# Daphnia magna APZ42_032261, Nucleoside diphosphate kinase

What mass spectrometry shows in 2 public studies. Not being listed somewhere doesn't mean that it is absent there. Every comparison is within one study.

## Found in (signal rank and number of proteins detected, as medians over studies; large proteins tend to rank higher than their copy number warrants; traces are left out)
gut | no. 120 of 5000 (1 study)
whole organism | no. 92 of 2300 (1 study)
whole body | no. 170 of 4400 (1 study)